**TXN2, Thioredoxin 2, Equus caballus [A0A3Q2KVW9]**

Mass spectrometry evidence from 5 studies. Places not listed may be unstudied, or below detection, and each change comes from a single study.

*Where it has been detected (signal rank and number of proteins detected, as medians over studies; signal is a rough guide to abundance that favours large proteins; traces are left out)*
• yolk sac fluid — #300 of 660 (1 study)
• right atrium — #880 of 3900 (2 studies, 490 to 1300)
• left ventricle — #890 of 3600 (2 studies, 500 to 1300)
• left atrium — #940 of 3800 (2 studies, 590 to 1300)
• right ventricle — #1400 of 4600 (1 study)
• endometrium — #1000 of 2000 (1 study)
• common digital extensor tendon — #2400 of 3800 (1 study)
• superficial digital flexor tendon — #2700 of 4600 (1 study)